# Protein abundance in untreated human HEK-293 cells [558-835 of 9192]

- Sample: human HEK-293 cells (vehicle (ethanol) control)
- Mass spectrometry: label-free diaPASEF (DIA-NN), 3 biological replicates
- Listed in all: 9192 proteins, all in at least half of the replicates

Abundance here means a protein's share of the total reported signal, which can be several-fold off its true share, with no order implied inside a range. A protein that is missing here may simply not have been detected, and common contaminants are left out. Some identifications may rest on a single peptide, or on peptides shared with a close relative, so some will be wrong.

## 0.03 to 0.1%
ABCE1; ABCF1; ACAT2; ACO2; ACOT7; ACP1; ACTA2; ACTL6A; ADH5.
AIMP2; AIP; AP2B1; ARCN1; ARF5; ASS1; ATIC; ATP5F1D; ATP5PO.
ATXN2L; BCCIP; BCLAF1; BLVRA; CAPNS1; CAPRIN1; CBR1; CBX1; CBX5.
CCAR2; CDK1; CENPVL1/CENPVL3/CENPVL2; CISD1; CLNS1A; CLUH; CMPK1; CNN3; CTBP2.
CTPS1; DARS2; DBI; DBN1; DCTPP1; DDOST; DDX39A; DLAT; DNM2.
DR1; DSTN; EDF1; EIF2S2; EIF3K; EIF3L; EIF5; EIF6; ELOB.
EMD; EPB41L2; EPRS1; FARSB; FXR1; GARS1; GCN1; GDI1; GLRX3.
GLUD1; GNB1; GOT1; GSPT1; GTF2I; HADHA; HDAC2; HDGF; HDGFL2.
HMGB3; HNRNPUL2; HPRT1; HSD17B10; HYOU1; IMPDH2; ISYNA1; KPNA6; KRT18.
LIMA1; LRRC47; LSM5; LSM7; MAGOHB; MARCKSL1; MAT2A; MRPL12; MRPL39.
MT-CO2; MTREX; MYG1; MYL12B/MYL12A; NAA15; NDRG1; NDUFA11; NDUFA13; NDUFA4.
NDUFS1; NDUFS8; NSUN2; NUCB2; NUDCD2; NUDT21; NUTF2; PAFAH1B1; PATZ1.
PDHB; PFAS; PFN2; PGAM4; PGLS; PITPNB; PMPCB; PNN; PPA2.
PRPF8; PRPS1; PSMB6; PSMC1; PSMC4; PSMC5; PSMC6; PSMD12; PSMD13.
PSMD4; PSMD9; PUF60; PYGL; QKI; RAB11B; RAB33B; RAB5C; RABL6.
RANGAP1; RBBP4; RBM3; RCN1; RHOA; RNPS1; RO60; RPA1; RPL24.
RPL26; RPL35A; RPL37A; SAE1; SAFB; SDHA; SDHB; SEC22B; SEPTIN7.
SEPTIN9; SF1; SKP1; SLC25A13; SMARCC1; SNRPD2; SPCS2; SRSF6; STRBP.
SYAP1; TALDO1; TECR; TKTL2; TMSB10; TNPO1; TOMM22; TOP1; TOP2A.
TPR; TXNDC12; U2SURP; UBE2I; UBE2V1; UBXN1; UCHL3; UCHL5; UFM1.
UQCRC1; VARS1; WDR77; ZNF207.

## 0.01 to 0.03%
AAMP; ACAT1; ADK; ANXA7; APEX1; ARPC2; ARPC4; ATP2A2; BCAP31; BRIX1; CAPZB; CARHSP1; CASP6; CELF1.
CLTA; CMBL; COPA; COPE; COPS2; CSTF2T; CYC1; DDAH1; DDX18; DDX46; DPYSL3; EEF1E1; EIF3J; EML6.
EXOSC4; FAM162A; FH; FKBP3; G3BP2; GET3; GTPBP4; HNRNPUL1; HP1BP3; KIF5B; LMAN2; LPCAT1; LSM8; MRPS34.
MSH3; MTHFD1L; MYH10; NAA50; NDUFB11; NOP56; NTMT1; NUP205; OSTC; PDHA1; PFDN6; PGD; POTEJ; PPIH.
PPP1CC; PRPF3; PSMD11; PSMD8; PSME1; PYCR1; RAB10; RALY; RBM12; RBM14; RBX1; RPL22; RPS15; RPS28.
RRM2; RSL1D1; RTCB; SF3A1; SF3B6; SPTAN1; SRSF9; STMN2; SUMO2; TIMM10; TIPRL; TMED4; TSN; TUBB4A.
TXNDC5; UBAP2L; UBE2D2; UBE2V2; USP14; VPS26A; WDR43; XPO5; XPOT; ZBTB44.